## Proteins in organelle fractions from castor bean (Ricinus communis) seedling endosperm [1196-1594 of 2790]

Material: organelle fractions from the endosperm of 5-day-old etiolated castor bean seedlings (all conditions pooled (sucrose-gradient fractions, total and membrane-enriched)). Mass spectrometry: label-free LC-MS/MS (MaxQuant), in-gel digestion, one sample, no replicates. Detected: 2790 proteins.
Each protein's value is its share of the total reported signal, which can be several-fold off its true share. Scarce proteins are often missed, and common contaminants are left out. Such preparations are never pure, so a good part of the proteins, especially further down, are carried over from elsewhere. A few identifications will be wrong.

rank	symbol	protein_name	share (ppm)
1196	RCOM_0719550	Chitinase, putative	29
1197	RCOM_0498250	Carbohydrate binding protein, putative	29
1198	RCOM_0009810	HTH OST-type domain-containing protein	29
1199	RCOM_0659440	Ent-kaurenoic acid oxidase, putative	29
1200	RCOM_1416610	Alcohol dehydrogenase N-terminal domain-containing protein	29
1201	RCOM_1419660	Protein DETOXIFICATION	29
1202	RCOM_1325460	Catalytic, putative	29
1203	RCOM_0712110	O-fucosyltransferase family protein	29
1204	RCOM_0377810	Sulfhydryl oxidase	29
1205	RCOM_1120050	50S ribosomal protein L2, putative	29
1206	RCOM_1313110	Protein MYG1, putative	29
1207	RCOM_1588080	Putative progesterone 5beta-reductase	29
1208	RCOM_1593970	Uncharacterized protein	29
1209	RCOM_1388760	phosphatidylserine decarboxylase	29
1210	RCOM_0706340	Aminopeptidase	29
1211	RCOM_1688100	Heat shock protein, putative	28
1212	RCOM_0342870	2-oxoisovalerate dehydrogenase, putative	28
1213	RCOM_1631200	Nitrate transporter, putative	28
1214	RCOM_0174710	Prolyl 4-hydroxylase alpha subunit, putative	28
1215	RCOM_0813260	methylcrotonoyl-CoA carboxylase	28
1216	RCOM_0609060	L-allo-threonine aldolase, putative	28
1217	RCOM_1116950	Structural constituent of ribosome, putative	28
1218	RCOM_1176870	4,5-DOPA dioxygenase extradiol, putative	28
1219	RCOM_1635180	hydroxymethylglutaryl-CoA lyase	28
1220	RCOM_0364170	4-hydroxy-4-methyl-2-oxoglutarate aldolase	28
1221	RCOM_0644380	Mitochondrial inner membrane protease subunit 2	28
1222	RCOM_0082520	Aconitate hydratase	28
1223	RCOM_1357290	Agglutinin domain-containing protein	28
1224	RCOM_0306990	Basic helix-loop-helix-containing protein, putative	28
1225	RCOM_1271010	Hydroxyproline-rich glycoprotein	28
1226	RCOM_0959330	Sphingomyelin synthase-like domain-containing protein	28
1227	RCOM_1081160	Lipoxygenase	28
1228	RCOM_0536570	Reticulon-like protein	28
1229	RCOM_0757660	Ras-related protein RABA2a	27
1230	RCOM_0819940	Glutathione-s-transferase omega, putative	27
1231	RCOM_0477560	glutathione transferase	27
1232	RCOM_1297890	NADH dehydrogenase	27
1233	RCOM_1514770	40S ribosomal protein S9, putative	27
1234	RCOM_0053600	Dynamin, putative	27
1235	RCOM_0658480	PPIase cyclophilin-type domain-containing protein	27
1236	RCOM_1257960	Triosephosphate isomerase, putative	27
1237	RCOM_0846690	CDP-diacylglycerol--inositol 3-phosphatidyltransferase	27
1238	RCOM_1510470	Boron transporter, putative	27
1239	RCOM_0831280	Histone H3	27
1240	RCOM_0105230	Kinase, putative	27
1241	RCOM_0685530	SLL1 protein	27
1242	RCOM_1046060	Protein bem46, putative	27
1243	RCOM_0445930	Serine carboxypeptidase, putative	27
1244	RCOM_0960640	S-acyltransferase	27
1245	RCOM_0859540	GTP-binding protein hflx, putative	27
1246	RCOM_0977830	26S proteasome regulatory subunit S3, putative	27
1247	RCOM_0710990	Polygalacturonase, putative	27
1248	RCOM_0573520	T-complex protein 1 subunit gamma	27
1249	RCOM_1674930	Coatomer subunit gamma	27
1250	RCOM_1028680	Uncharacterized protein	27
1251	RCOM_1217310	3-isopropylmalate dehydratase	27
1252	RCOM_0113200	Isocitrate dehydrogenase	26
1253	LPAT1	1-acyl-sn-glycerol-3-phosphate acyltransferase	26
1254	RCOM_0580450	Beta-glucanase, putative	26
1255	RCOM_1602210	Uncharacterized protein	26
1256	RCOM_0060310	ATP binding protein, putative	26
1257	RCOM_1619260	Protease, putative	26
1258	RCOM_0920180	Protein ABC1, mitochondrial, putative	26
1259	RCOM_1207110	dolichyl-phosphate beta-glucosyltransferase	26
1260	RCOM_0524340	Chaperone clpb, putative	26
1261	RCOM_1508490	Elongation factor tu, putative	26
1262	RCOM_0085700	60S ribosomal protein L35a, putative	26
1263	RCOM_1469630	Mitochondrial import receptor subunit TOM5 homolog	26
1264	RCOM_1321340	Cationic amino acid transporter, putative	26
1265	RCOM_1000580	ATP citrate synthase	26
1266	RCOM_1069890	DUF155 domain-containing protein	26
1267	RCOM_1423990	TLC domain-containing protein	25
1268	RCOM_1592560	Ent-kaurene oxidase, putative	25
1269	RCOM_1621460	Purple acid phosphatase	25
1270	RCOM_1091160	Abc transporter, putative	25
1271	RCOM_1019960	26S proteasome non-ATPase regulatory subunit 1 homolog	25
1272	RCOM_0698000	DUF1338 domain-containing protein	25
1273	RCOM_1611380	3-phosphoshikimate 1-carboxyvinyltransferase	25
1274	RCOM_1182940	Carnitine racemase, putative	25
1275	RCOM_0339640	Phosphoinositide phospholipase C	25
1276	RCOM_0813330	Fucosyltransferase	25
1277	RCOM_1471180	Xyloglucan 6-xylosyltransferase, putative	25
1278	RCOM_0769130	formate--tetrahydrofolate ligase	25
1279	RCOM_1321770	Uncharacterized protein	25
1280	RCOM_1048100	Saposin B-type domain-containing protein	25
1281	RCOM_0671050	Glycosyltransferase	25
1282	RCOM_0658290	Mannosyltransferase	25
1283	RCOM_0592840	Metalloendopeptidase, putative	25
1284	RCOM_1601650	RING-type E3 ubiquitin transferase	25
1285	RCOM_0138870	Catalytic, putative	24
1286	RCOM_1014620	Trichome birefringence-like N-terminal domain-containing protein	24
1287	RCOM_0545340	Arsenical pump-driving atpase, putative	24
1288	RCOM_0382010	Glutaredoxin-dependent peroxiredoxin	24
1289	RCOM_0884440	Pentatricopeptide repeat-containing protein, putative	24
1290	RCOM_0897960	Monothiol glutaredoxin-4, putative	24
1291	RCOM_0853500	ATP binding protein, putative	24
1292	RCOM_1573510	Uncharacterized protein	24
1293	RCOM_1675820	2,4-dienoyl-CoA reductase, putative	24
1294	RCOM_1329390	DUF2062 domain-containing protein	24
1295	RCOM_0193190	Uncharacterized protein	24
1296	RCOM_1468840	Protein COBRA, putative	24
1297	RCOM_0936860	50S ribosomal protein L21, mitochondrial, putative	24
1298	RCOM_0985630	60S ribosomal protein L30, putative	24
1299	RCOM_0491390	Proteasome subunit alpha type	24
1300	RCOM_0820900	Hexokinase-1	24
1301	RCOM_1617180	Transferase, transferring glycosyl groups, putative	24
1302	RCOM_1616710	DECOY, putative	24
1303	RCOM_0534850	Dolichyl-diphosphooligosaccharide--protein glycosyltransferase subunit DAD1	24
1304	RCOM_1435150	Uncharacterized protein	23
1305	RCOM_0826170	GDP-mannose transporter, putative	23
1306	RCOM_0894330	Copper-transporting atpase P-type, putative	23
1307	RCOM_0662280	Acyl-CoA oxidase, putative	23
1308	RCOM_1016720	DUF1068 domain-containing protein	23
1309	RCOM_1149770	60S ribosomal protein L24, mitochondrial, putative	23
1310	RCOM_1176320	Hexosyltransferase	23
1311	RCOM_0797420	Zinc/iron transporter, putative	23
1312	RCOM_0677740	Vacuole membrane protein, putative	23
1313	RCOM_0491950	HR-like lesion-inducer	23
1314	RCOM_1433300	Cytochrome c, putative	23
1315	RCOM_0171050	30S ribosomal protein S14, putative	23
1316	RCOM_0617850	Uncharacterized protein	23
1317	RCOM_1065230	Esterase, putative	23
1318	RCOM_0923250	Hexosyltransferase	23
1319	RCOM_1517500	Transporter, putative	23
1320	RCOM_1354650	Multidrug resistance protein 1, 2, putative	23
1321	rpl2	50S ribosomal protein L2, chloroplastic	23
1322	RCOM_1052690	Site-1 protease, putative	23
1323	RCOM_0904280	Lactoylglutathione lyase	22
1324	RCOM_0706500	Heat-shock protein, putative	22
1325	RCOM_1574620	2,4-dienoyl-CoA reductase [(3E)-enoyl-CoA-producing]	22
1326	RCOM_1318760	Single-stranded DNA-binding protein, mitochondrial, putative	22
1327	RCOM_0464250	Heat shock protein, putative	22
1328	RCOM_1582810	proline--tRNA ligase	22
1329	RCOM_1276510	T-complex protein 1 subunit alpha	22
1330	RCOM_1547330	glucan endo-1,3-beta-D-glucosidase	22
1331	RCOM_0285840	Spermidine synthase 1, putative	22
1332	RCOM_1333820	DUF4149 domain-containing protein	22
1333	RCOM_1242430	Mitoc_mL59 domain-containing protein	22
1334	RCOM_1577420	ADP/ATP translocase	22
1335	RCOM_0532530	Cytochrome P450, putative	22
1336	RCOM_0082210	Translation initiation inhibitor, putative	22
1337	RCOM_1480330	phosphoribosylformylglycinamidine synthase	22
1338	RCOM_1173760	Early nodulin 55-2, putative	22
1339	RCOM_0679510	shikimate dehydrogenase (NADP(+))	22
1340	RCOM_1310510	Mitochondrial carrier protein, putative	22
1341	RCOM_1752040	Beta-glucosidase, putative	22
1342	RCOM_0488320	Legumin B, putative	22
1343	atpA	ATP synthase subunit alpha, chloroplastic	21
1344	RCOM_1690570	Mitochondrial translational initiation factor, putative	21
1345	RCOM_0791410	O-fucosyltransferase family protein	21
1346	RCOM_0083650	Aldehyde dehydrogenase, putative	21
1347	RCOM_0837610	Fucosyltransferase	21
1348	RCOM_0454060	Ubiquinol-cytochrome c reductase complex 7.8 kDa protein, putative	21
1349	RCOM_0747390	Geranylgeranyl pyrophosphate synthase, putative	21
1350	RCOM_1678570	Protein TPLATE	21
1351	RCOM_1679060	TLC domain-containing protein	21
1352	RCOM_0908830	N-carbamoyl-L-amino acid hydrolase, putative	21
1353	RCOM_1686670	Glutamate--cysteine ligase, chloroplastic	21
1354	RCOM_0679040	DUF679 domain membrane protein 2	21
1355	RCOM_1980070	Protein disulfide-isomerase, putative	21
1356	RCOM_0597000	Cytochrome B561, putative	21
1357	RCOM_1121730	CCT-theta	21
1358	RCOM_0229930	ALA-interacting subunit	21
1359	RCOM_0186550	Protein sco1, putative	21
1360	RCOM_1316800	26S proteasome subunit, putative	21
1361	RCOM_1676810	Nodulin-like domain-containing protein	21
1362	RCOM_0711300	Trichome birefringence-like N-terminal domain-containing protein	20
1363	RCOM_0671310	Cytosolic purine 5-nucleotidase, putative	20
1364	RCOM_0438180	40S ribosomal protein S8	20
1365	RCOM_1343320	proline--tRNA ligase	20
1366	RCOM_1179900	Mitochondrial carrier protein, putative	20
1367	RCOM_1600730	O-fucosyltransferase family protein	20
1368	RCOM_1445010	Aminopeptidase	20
1369	RCOM_0697990	Protein PPLZ12, putative	20
1370	RCOM_0376710	ATP-dependent helicase/deoxyribonuclease subunit B	20
1371	RCOM_1626550	YGGT family protein	20
1372	RCOM_1435750	Golgi apparatus membrane protein TVP23	20
1373	RCOM_1494440	Ribosomal protein L37	20
1374	RCOM_0063050	alanine--glyoxylate transaminase	20
1375	RCOM_0911560	Proteasome subunit beta	20
1376	RCOM_0617240	Importin-7, putative	20
1377	RCOM_1427860	ER membrane protein complex subunit 2	20
1378	RCOM_0687680	PRA1 family protein	20
1379	RCOM_1727810	Chaperonin containing t-complex protein 1, zeta subunit, tcpz, putative	19
1380	RCOM_0924530	Cellulose synthase	19
1381	RCOM_0927080	Inner membrane protein yrbE, putative	19
1382	RCOM_0553180	Carbohydrate transporter, putative	19
1383	RCOM_0238170	Glycine cleavage system H protein	19
1384	RCOM_0681980	Fumarylacetoacetate hydrolase, putative	19
1385	RCOM_0174250	50S ribosomal protein L6, putative	19
1386	RCOM_1620800	Purple acid phosphatase	19
1387	RCOM_0536300	Sugar transporter, putative	19
1388	RCOM_0003690	Calcium lipid binding protein, putative	19
1389	RCOM_0084140	Dihydroorotate dehydrogenase, putative	19
1390	RCOM_1003500	Protein-serine/threonine kinase	19
1391	RCOM_1341910	Cathepsin B, putative	19
1392	RCOM_1507340	26S proteasome non-atpase regulatory subunit, putative	19
1393	RCOM_1577390	Copper-transporting atpase P-type, putative	19
1394	RCOM_1481420	Methyltransferase	19
1395	RCOM_0542170	Cytochrome oxidase complex assembly protein	19
1396	RCOM_2085140	Serine aminopeptidase S33 domain-containing protein	19
1397	RCOM_0792560	60S acidic ribosomal protein P2, putative	19
1398	RCOM_1164350	Cinnamate 4-hydroxylase, putative	19
1399	RCOM_1498960	Trichome birefringence-like N-terminal domain-containing protein	19
1400	RCOM_0475420	Pheophorbide A oxygenase, putative	19
1401	RCOM_1464650	Diacylglycerol Cholinephosphotransferase	19
1402	RCOM_1062960	Quinone oxidoreductase, putative	19
1403	RCOM_0015290	allene-oxide cyclase	19
1404	RCOM_1583120	DUF7733 domain-containing protein	19
1405	RCOM_1244870	Indigoidine synthase A family protein	19
1406	RCOM_1601730	Localized to the inner membrane of the chloroplast	19
1407	RCOM_1445300	Alpha-2,8-sialyltransferase 8b, putative	19
1408	RCOM_0538000	CSC1-like protein HYP1	19
1409	RCOM_0661410	ER lumen protein retaining receptor, putative	19
1410	RCOM_1050610	Catalytic, putative	19
1411	RCOM_1768240	Ferrochelatase	18
1412	RCOM_0996760	Uncharacterized protein	18
1413	RCOM_1509320	Amine oxidase	18
1414	RCOM_1054840	Mechanosensitive ion channel protein 2, chloroplastic-like	18
1415	RCOM_0782170	UDP-glucuronate 5-epimerase, putative	18
1416	RCOM_0855150	tyrosine--tRNA ligase	18
1417	RCOM_1609100	Mitochondrial import inner membrane translocase subunit Tim21	18
1418	RCOM_0868180	50S ribosomal protein L19, putative	18
1419	RCOM_1438400	glycine--tRNA ligase	18
1420	RCOM_1685020	RHOMBOID-like protein	18
1421	RCOM_1312150	Transferase, putative	18
1422	RCOM_1047770	Inner membrane protein ybaL, putative	18
1423	RCOM_0332900	Transmembrane protein, putative	18
1424	RCOM_0654720	threonine synthase	18
1425	RCOM_0137000	Mitochondrial carrier protein, putative	18
1426	RCOM_1513100	Galactosyltransferase, putative	18
1427	RCOM_0921710	NADP-dependent glyceraldehyde-3-phosphate dehydrogenase, putative	18
1428	RCOM_1023960	Triacylglycerol lipase, putative	18
1429	RCOM_1018420	Alkaline phytoceramidase, putative	18
1430	RCOM_0924410	ADP,ATP carrier protein, putative	18
1431	RCOM_1578230	2-oxoglutarate/malate translocator, chloroplast, putative	18
1432	RCOM_1399970	tRNA ligase phosphodiesterase domain-containing protein	18
1433	GATA	Glutamyl-tRNA(Gln) amidotransferase subunit A, chloroplastic/mitochondrial	18
1434	RCOM_1064630	Altered inheritance of mitochondria protein 32	18
1435	RCOM_0771330	UDP-glucose 4-epimerase, putative	18
1436	RCOM_0438610	Peroxin-7	17
1437	RCOM_1438730	Sterol isomerase, putative	17
1438	RCOM_1983760	Quinone oxidoreductase, putative	17
1439	RCOM_1048200	30S ribosomal protein S8, putative	17
1440	RCOM_0291690	Catalytic, putative	17
1441	RCOM_1574800	Proteasome subunit alpha type	17
1442	RCOM_1686700	Receptor protein kinase, putative	17
1443	RCOM_0212770	RNA binding protein, putative	17
1444	RCOM_0851910	Transferase, transferring glycosyl groups, putative	17
1445	RCOM_0917530	Mitochondrial carnitine/acylcarnitine carrier protein, putative	17
1446	RCOM_0297040	Uncharacterized protein	17
1447	RCOM_1173270	Phospholipid-transporting atpase, putative	17
1448	RCOM_1151630	Aquaporin PIP1.1, putative	17
1449	RCOM_0240950	ATP binding protein, putative	17
1450	RCOM_1657030	Serine hydroxymethyltransferase	17
1451	RCOM_0066490	Transmembrane emp24 domain-containing protein 10, putative	17
1452	RCOM_0358800	UspA domain-containing protein	17
1453	RCOM_1361100	Importin beta-3, putative	17
1454	RCOM_1192240	4-hydroxyphenylpyruvate dioxygenase	17
1455	RCOM_0338880	Transcription factor, putative	17
1456	RCOM_1081730	FAD-binding domain-containing protein	17
1457	RCOM_1498100	phosphoglucomutase (alpha-D-glucose-1,6-bisphosphate-dependent)	17
1458	RCOM_1000020	Protein translocase, putative	17
1459	RCOM_1506240	Purple acid phosphatase	17
1460	RCOM_0417610	Proteasome subunit alpha type	17
1461	RCOM_0998850	Minor histocompatibility antigen H13, putative	17
1462	RCOM_0642840	4-hydroxybenzoate polyprenyltransferase, mitochondrial	17
1463	RCOM_0281090	glutamate--tRNA ligase	17
1464	RCOM_0999340	Protein COBRA, putative	17
1465	RCOM_1196120	Phosphatidate cytidylyltransferase, mitochondrial	17
1466	RCOM_1028690	Polysaccharide biosynthesis domain-containing protein	17
1467	RCOM_0364320	Peroxin-5	17
1468	RCOM_1673190	Uncharacterized protein	17
1469	RCOM_0489390	pyruvate decarboxylase	17
1470	RCOM_1002870	Peroxiredoxin	17
1471	RCOM_1077640	Short-chain dehydrogenase, putative	17
1472	RCOM_1452360	Hydroxyproline O-arabinosyltransferase 3	17
1473	RCOM_1338770	Copper ion binding protein	17
1474	RCOM_0435350	Lysine--tRNA ligase	16
1475	RCOM_0242150	peptidylprolyl isomerase	16
1476	RCOM_0054530	ATP binding protein, putative	16
1477	RCOM_0594700	Fiber protein Fb15	16
1478	RCOM_0700860	Uncharacterized protein	16
1479	RCOM_0492580	Cellulose synthase, putative	16
1480	RCOM_0311740	Uncharacterized protein	16
1481	RCOM_0840740	Pyruvate kinase	16
1482	RCOM_1314290	Hexosyltransferase	16
1483	RCOM_1012200	Uncharacterized protein	16
1484	RCOM_0757640	leucine--tRNA ligase	16
1485	RCOM_0475430	Uncharacterized protein	16
1486	RCOM_1454200	Prolyl endopeptidase	16
1487	RCOM_0602110	50S ribosomal protein L25, putative	16
1488	RCOM_0910580	Pyruvate kinase isozyme A, chloroplastic	16
1489	RCOM_0458400	Nicastrin	16
1490	RCOM_1287280	Protein YIF1A, putative	16
1491	RCOM_1608660	Cationic amino acid transporter, putative	16
1492	RCOM_1054960	Very-long-chain (3R)-3-hydroxyacyl-CoA dehydratase	16
1493	RCOM_0712140	12-oxophytodienoate reductase opr, putative	16
1494	RCOM_1267040	2-isopropylmalate synthase	16
1495	RCOM_0085190	acetyl-CoA carboxytransferase	16
1496	RCOM_0699960	Dead box ATP-dependent RNA helicase, putative	16
1497	RCOM_0744550	Cdp-diacylglycerol--glycerol-3-phosphate 3-phosphatidyltransferase, putative	16
1498	RCOM_1499240	Protein PPLZ12, putative	16
1499	RCOM_1829330	Methyl-accepting transducer domain-containing protein	16
1500	RCOM_0579970	Calcium-transporting ATPase	16
1501	RCOM_1510580	1-deoxy-D-xylulose-5-phosphate reductoisomerase	16
1502	RCOM_0290770	Anthranilate N-benzoyltransferase protein, putative	16
1503	RCOM_1355490	Ethylene insensitive protein, putative	16
1504	RCOM_0342850	Glucosidase 2 subunit beta	15
1505	RCOM_1591720	Hydrolase, putative	15
1506	RCOM_1332620	Patellin-3, putative	15
1507	RCOM_1612930	Transferase, transferring glycosyl groups, putative	15
1508	RCOM_1551210	TraB domain-containing protein	15
1509	RCOM_0818100	Oligopeptide transporter, putative	15
1510	RCOM_0528440	Carbonic anhydrase	15
1511	RCOM_1498620	Xyloglucan galactosyltransferase KATAMARI1, putative	15
1512	RCOM_1186670	Protein TIC 100	15
1513	RCOM_0893450	S-formylglutathione hydrolase	15
1514	RCOM_1593870	TOD1/MUCI70 glycosyltransferase-like domain-containing protein	15
1515	RCOM_0566140	Cytochrome oxidase biogenesis protein, putative	15
1516	RCOM_0867420	WAT1-related protein	15
1517	RCOM_1282300	Nitrilase, putative	15
1518	RCOM_1184740	Leucine-rich repeat-containing protein, putative	15
1519	RCOM_0037190	Ribosomal protein S28, putative	15
1520	RCOM_1168390	Peroxisomal membrane protein 2, pxmp2, putative	15
1521	RCOM_1299540	glutathione transferase	15
1522	RCOM_1419770	LysM domain GPI-anchored protein 2, putative	15
1523	RCOM_0029690	50S ribosomal protein L15, putative	15
1524	RCOM_1322500	O-fucosyltransferase family protein	15
1525	RCOM_1627120	Carboxypeptidase	15
1526	RCOM_1600010	CCT-beta	15
1527	RCOM_0824180	2-nitropropane dioxygenase, putative	15
1528	RCOM_0633700	Mitochondrial inner membrane protease subunit, putative	15
1529	RCOM_1583410	D-alanyl-D-alanine endopeptidase, putative	15
1530	RCOM_1547790	2S sulfur-rich seed storage protein large subunit, putative	15
1531	RCOM_1154780	Natural resistance-associated macrophage protein, putative	15
1532	rps1	Ribosomal protein S1	15
1533	RCOM_1324630	Protein binding protein, putative	15
1534	RCOM_0798470	Uncharacterized protein	15
1535	RCOM_1132250	Peptidyl-prolyl cis-trans isomerase	14
1536	RCOM_1854670	FAS1 domain-containing protein	14
1537	RCOM_0771810	valine--tRNA ligase	14
1538	RCOM_1372190	Transmembrane protein	14
1539	RCOM_0868220	Prli-interacting factor l, putative	14
1540	RCOM_1477970	Hydroxyproline O-arabinosyltransferase-like domain-containing protein	14
1541	RCOM_0574610	biotin synthase	14
1542	RCOM_0611470	Cell division protein ftsH, putative	14
1543	RCOM_1057750	DUF7356 domain-containing protein	14
1544	RCOM_0484660	Dtdp-glucose 4-6-dehydratase, putative	14
1545	RCOM_0687270	Multiple inositol polyphosphate phosphatase 1, putative	14
1546	RCOM_0867440	Heat-shock protein, putative	14
1547	RCOM_1467530	L-asparaginase, putative	14
1548	RCOM_0681260	Translationally-controlled tumor protein, putative	14
1549	RCOM_0566450	RanBP2-type domain-containing protein	14
1550	RCOM_0686430	glutamate-1-semialdehyde 2,1-aminomutase	14
1551	RCOM_0574620	isoleucine--tRNA ligase	14
1552	RCOM_0460580	Copper-transporting atpase paa1, putative	14
1553	RCOM_1178710	Epoxide hydrolase, putative	14
1554	RCOM_1039190	Aspartic proteinase nepenthesin-1, putative	14
1555	RCOM_0692440	O-fucosyltransferase family protein	14
1556	RCOM_1609370	3-hydroxyisobutyryl-CoA hydrolase	14
1557	RCOM_0486800	EXPERA domain-containing protein	14
1558	RCOM_0707880	Reticulon-like protein	14
1559	RCOM_1078490	isopentenyl-diphosphate Delta-isomerase	14
1560	RCOM_1557960	Mitochondrial carrier protein	14
1561	RCOM_0652450	RING-type E3 ubiquitin transferase	14
1562	RCOM_0471640	ATP-binding cassette transporter, putative	14
1563	RCOM_0561530	UDP-n-acteylglucosamine pyrophosphorylase, putative	14
1564	RCOM_0757130	IAA-amino acid hydrolase ILR1, putative	14
1565	RCOM_0153180	Cytochrome P450, putative	14
1566	RCOM_1068970	Eukaryotic translation elongation factor, putative	14
1567	RCOM_0629260	Armadillo/beta-catenin repeat family protein	14
1568	RCOM_0614020	Phosphatidylinositol-glycan biosynthesis class X protein	14
1569	RCOM_1508420	High-affinity nitrate transporter	14
1570	atpB	ATP synthase subunit beta, chloroplastic	14
1571	RCOM_1433620	50S ribosomal protein L18, putative	13
1572	KASIII	Ketoacyl-ACP Synthase III (KAS III)	13
1573	RCOM_0903330	O-fucosyltransferase family protein	13
1574	RCOM_0691140	indole-3-glycerol-phosphate synthase	13
1575	RCOM_1442770	Nudix hydrolase, putative	13
1576	RCOM_1621050	UDP-glucose 6-dehydrogenase	13
1577	RCOM_1450950	Aldo-keto reductase, putative	13
1578	RCOM_0036070	Alanine--tRNA ligase	13
1579	RCOM_1679710	Elongation factor G, chloroplastic	13
1580	RCOM_0495900	Structural constituent of ribosome, putative	13
1581	RCOM_0022940	1,4-alpha-glucan branching enzyme	13
1582	RCOM_0353450	Serine/threonine protein phosphatase 2a regulatory subunit A, putative	13
1583	RCOM_1513150	HIPL1 protein, putative	13
1584	RCOM_0272270	galactinol--sucrose galactosyltransferase	13
1585	RCOM_1314920	60S ribosomal protein L9, putative	13
1586	RCOM_0835850	Nucleotide-diphospho-sugar transferase	13
1587	RCOM_1313230	Alpha/beta hydrolase domain containing protein 1,3, putative	13
1588	RCOM_0113840	Transferase, transferring glycosyl groups, putative	13
1589	RCOM_1494330	Ras-related protein Rab7	13
1590	RCOM_1591980	Purine permease, putative	13
1591	RCOM_0797280	Valacyclovir hydrolase, putative	13
1592	RCOM_1595040	Proteasome subunit alpha type	13
1593	RCOM_1612220	Proteasome subunit beta	13
1594	RCOM_1504710	Proteasome subunit alpha type	13